# Respiratory nitrate reductase 1 beta chain (narH), Escherichia coli [P11349]

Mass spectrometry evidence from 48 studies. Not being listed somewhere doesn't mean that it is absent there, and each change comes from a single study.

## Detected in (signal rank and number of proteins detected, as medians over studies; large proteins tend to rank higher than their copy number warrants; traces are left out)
cultured cells (Escherichia coli with Eggerthella lenta) | #390 of 1300 (1 study)
cultured cells | #590 of 1900 (35 studies, middle half 330 to 960)
adhered cells | #550 of 1000 (1 study)
cultured cells (Escherichia coli with Escherichia phage hildybeyeler) | #850 of 2400 (1 study)
cultured cells (Escherichia coli with Escherichia virus T7) | #1200 of 2700 (1 study)
biofilm | #1100 of 2100 (2 studies, 1100 to 1200)

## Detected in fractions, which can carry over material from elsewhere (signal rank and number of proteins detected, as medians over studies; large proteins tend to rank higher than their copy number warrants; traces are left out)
cultured cells, membrane vesicles, gradient fraction 5 | #43 of 2000 (1 study)
cultured cells, Tris/Triton X-100-soluble fraction | #28 of 820 (1 study)
cultured cells, membrane vesicles, gradient fraction 4 | #47 of 2000 (1 study)
cultured cells, membrane vesicles, gradient fraction 3 | #54 of 1600 (1 study)
cultured cells, membrane vesicles, gradient fraction 6 | #60 of 2000 (1 study)
cultured cells, outer membrane | #33 of 400 (1 study)
cultured cells, membranes | #82 of 2000 (1 study)
cultured cells, membrane vesicles, gradient fraction 7 | #100 of 2000 (1 study)
cultured cells, inclusion bodies | #140 of 1100 (1 study)
cultured cells, membrane vesicles, gradient fraction 8 | #210 of 2000 (1 study)
cultured cells, Tris/SDS-soluble fraction | #160 of 650 (1 study)
cultured cells, insoluble fraction | #260 of 1100 (1 study)

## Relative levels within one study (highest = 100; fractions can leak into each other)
fractions of cultured cells: membrane vesicles, gradient fraction 4 100, membrane vesicles, gradient fraction 3 84, membrane vesicles, gradient fraction 5 84, membrane vesicles, gradient fraction 6 62, down to membrane vesicles 27
fractions of cultured cells: Tris/Triton X-100-soluble fraction 100, Tris/SDS-soluble fraction 13

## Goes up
rpoB H526Y mutant vs wild type [Escherichia coli MG1655 cultures grown to mid-log phase]: 16x (n=3)
relA spoT double mutant vs wild type [Escherichia coli MG1655 cultures grown to mid-log phase]: 22x (n=3)
early stationary phase vs exponential phase [Escherichia coli K-12 DH5α cells grown in M9LB medium]: 2.3x (n=3)
nitroxoline-resistant mutant M1 vs wild type [Escherichia coli ATCC 25922 grown to early stationary phase in Mueller-Hinton broth]: 1.9x (n=4)
nitroxoline-resistant mutant M7 vs wild type [Escherichia coli ATCC 25922 grown to early stationary phase in Mueller-Hinton broth]: 2.1x (n=4)
lon E240K suppressor vs rnpA49 parent, both at 30 C [Escherichia coli K-12 MG1655 cultures]: 1.5x (n=2)
tolC ybjP double deletion vs wild type, exponential phase [Escherichia coli BW25113 cells grown in Mueller Hinton broth, exponential phase]: 1.9x (n=3)
0.5 mM IPTG vs no IPTG, phaB plasmid [engineered E. coli strain MX203 cultures]: 1.8x (n=3)
EPEC-1 infection (2 h) vs uninfected [human SNU-C5 colorectal cancer cells]: 18x (n=2)
EPEC-2 infection (2 h) vs uninfected [human SNU-C5 colorectal cancer cells]: 14x (n=2)
EPEC-1 TirAA infection (2 h) vs uninfected [human SNU-C5 colorectal cancer cells]: 26x (n=2)

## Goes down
L31 deletion vs wild type [Escherichia coli K-12 MG1655 cells]: 6.1x (n=3)
combined ettA, uup, yheS and ybiT deletion vs wild type [Escherichia coli BW25113 total proteome]: 1.7x (n=2)
human serum vs RPMI medium, 2 h [Escherichia coli clinical strain B36 cells]: 3.8x (n=6)
human serum vs RPMI medium, 2 h [Escherichia coli clinical strain MS14384 cells]: 1.6x (n=6)
human serum vs RPMI medium, 2 h [Escherichia coli clinical strain MS14387 cells]: 2.3x (n=6)
fur deletion vs wild type, anaerobic growth [uropathogenic Escherichia coli CFT073 cells grown in MOPS glucose minimal medium]: 1.9x (n=3)
aerobic vs anaerobic growth, wild type [uropathogenic Escherichia coli CFT073 cells grown in MOPS glucose minimal medium]: 11x (n=3)
fur deletion vs wild type, anaerobic growth [Escherichia coli K-12 MG1655 cells grown in MOPS glucose minimal medium]: 6.5x (n=3)
fur deletion vs wild type, aerobic growth [Escherichia coli K-12 MG1655 cells grown in MOPS glucose minimal medium]: 11x (n=3)
aerobic vs anaerobic growth, wild type [Escherichia coli K-12 MG1655 cells grown in MOPS glucose minimal medium]: 31x (n=3)
90 min outgrowth vs stationary phase (0 min) [Escherichia coli K-12 cells growing in LB]: 7x (n=2)
hfq deletion vs wild type [Escherichia coli K-12 MG1655 cells grown in Gutnick minimal medium and nitrogen-starved for 24 h]: 3x (n=3)
5x rnpA49 amplification vs rnpA49 parent, both at 30 C [Escherichia coli K-12 MG1655 cultures]: 1.4x (n=2)
5x rnpA49 amplification vs rnpA49 parent, both at 40 C [Escherichia coli K-12 MG1655 cultures]: 2x (n=2)
recA deletion vs wild type, both treated with ciprofloxacin [Escherichia coli clinical isolate FI14 cultures in LB medium]: 3x (n=6)
2,2'-dipyridyl (iron chelation) vs no chelator, in tusA deletion [Escherichia coli BW25113 cells grown anaerobically in LB with nitrate]: 7.3x (n=3)

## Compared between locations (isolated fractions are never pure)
Tris/Triton X-100-soluble fraction vs Tris-soluble fraction [Escherichia coli K-12 MG1655 cells grown in LB to early stationary phase]: quantified only in Triton-soluble (n=3)
Tris/SDS-soluble fraction vs Tris-soluble fraction [Escherichia coli K-12 MG1655 cells grown in LB to early stationary phase]: quantified only in SDS-soluble (n=3)